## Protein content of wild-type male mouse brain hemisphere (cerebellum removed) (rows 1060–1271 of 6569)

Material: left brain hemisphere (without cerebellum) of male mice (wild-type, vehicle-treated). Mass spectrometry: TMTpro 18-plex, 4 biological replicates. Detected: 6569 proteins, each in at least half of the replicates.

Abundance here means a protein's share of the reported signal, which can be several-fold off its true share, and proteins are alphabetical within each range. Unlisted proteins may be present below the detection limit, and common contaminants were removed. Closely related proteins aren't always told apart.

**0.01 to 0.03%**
* Abcf2
* Abi1
* Acot9/Acot10
* Acsl3
* Adgrl1
* Adk
* Adss1
* Agpat3
* Agrn
* Aimp1
* Ajm1
* Ak5
* Aldh1b1
* Aldh4a1
* Ankfy1
* Anxa3
* Ap1m1
* Ap2s1
* Apmap
* Appl1
* Arcn1
* Arfip2
* Arhgap21
* Arrb1
* Asrgl1
* Atp5me
* Atp5mg
* Atp5pf
* Atp6v1f
* Atp9a
* Atxn2l
* Btbd8
* Cacybp
* Cadps2
* Camk2d
* Camsap3
* Capn2
* Caprin1
* Cat
* Ccar2
* Ccdc177
* Cdc42bpa
* Cdk5
* Chd4
* Clybl
* Cnot1
* Cnrip1
* Coro1b
* Coro7
* Cotl1
* Cox6b1
* Crat
* Crkl
* Csnk2a2
* Ctnnd1
* Cul4b
* Cyc1
* Cyfip1
* Cyp46a1
* D430041D05Rik
* Dbt
* Dclk2
* Ddost
* Diras2
* Dnajc11
* Dync1li2
* Ecpas
* Eftud2
* Eif4a3
* Eif4h
* Elp1
* Eml1
* Eps15
* Erc1
* Exoc5
* Exoc6b
* Fermt2
* Fkbp3
* Flnb
* Fsd1
* Fubp1
* Gabarapl2
* Gak
* Gapvd1
* Gart
* Gclc
* Gcn1
* Glg1
* Gnaq
* Gnas
* Gria3
* Grin2b
* Gsk3b
* Hapln4
* Hcfc1
* Hectd4
* Hepacam
* Hexb
* Hibadh
* Hibch
* Hnrnpa1
* Hnrnpdl
* Hnrnpl
* Hsd17b10
* Impact
* Inpp5a
* Ipo7
* Kctd16
* Klc2
* Lancl2
* Lasp1
* Lnpk
* Lrrc47
* Ly6h
* Macroh2a2
* Maoa
* Map2k4
* Mapre1
* Mast1
* Mtarc2
* Myl12b
* Myl6
* Naa15
* Naxe
* Ndufa6
* Ndufb5
* Nedd4l
* Negr1
* Ngef
* Nlgn2
* Omp
* Osbpl1a
* Osbpl8
* Pacsin2
* Pak2
* Pck2
* Pcyox1
* Pde1b
* Pdpk1
* Phyhipl
* Picalm
* Pitpnm1
* Pitrm1
* Plcg1
* Plcl2
* Pmpca
* Ppa2
* Ppm1a
* Ppm1h
* Ppp1r21
* Prkar2a
* Prkcd
* Prmt1
* Psma3
* Psmb5
* Ptges3
* Ptpn23
* Rab18
* Rab3c
* Rab5a
* Rabgap1
* Rap1gap2
* Rasgrf1
* Rbm14
* Relch
* Rhog
* Rmdn3
* Rnf214
* Rpl13
* Rpl13a
* Rpl18
* Rpl23a
* Rpl24
* Rpl34
* Rpn2
* Rps18
* Sccpdh
* Sec23ip
* Sepsecs
* Septin2
* Serpinb1a
* Sf3a1
* Sf3b1
* Sf3b2
* Sf3b3
* Slc17a6
* Slc17a7
* Slc24a2
* Slc32a1
* Smc1a
* Snx2
* Snx5
* Sv2b
* Syn3
* Synrg
* Tagln
* Tfam
* Thrap3
* Tpd52l2
* Trnt1
* Twf2
* Uba6
* Ube2l3
* Usp15
* Vps51
* Vwa5a
* Wdr37
* Wdr48
* Wnk2
* Xpo7
* Ywhaq
* Zfr